# PC P-34:2

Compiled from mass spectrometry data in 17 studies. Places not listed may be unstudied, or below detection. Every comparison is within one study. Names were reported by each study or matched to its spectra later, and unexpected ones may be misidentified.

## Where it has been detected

blood plasma (Homo sapiens); 4 studies
blood serum (Mus musculus); 2 studies
cultured cells (Trypanosoma brucei brucei); 2 studies
blood plasma (Canis lupus familiaris); 1 study
MDA-MB-468 cells (Homo sapiens); 1 study
blood serum (Homo sapiens); 1 study
SKOV3IP1 cells (Homo sapiens); 1 study
adipocytes (Homo sapiens); 1 study
umbilical cord blood plasma (Homo sapiens); 1 study
cord blood plasma (Homo sapiens); 1 study
feces (Homo sapiens); 1 study
thyroid (Homo sapiens); 1 study
blood plasma (Mus musculus); 1 study
retina (Mus musculus); 1 study

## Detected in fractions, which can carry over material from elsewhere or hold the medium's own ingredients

blood plasma, HDL (Homo sapiens); 1 study

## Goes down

blood plasma of fasted adult Beagle dogs in the tetracosactide study; tetracosactide (25 weeks) vs before treatment: 2.4-fold (n=6)
serum of adult male C57BL/6 mice; high-fat diet vs chow diet, both with plain water: 4.2-fold (n=11)

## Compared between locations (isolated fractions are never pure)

Homo sapiens; cord blood vs first trimester maternal plasma: 3.2-fold lower (n=44)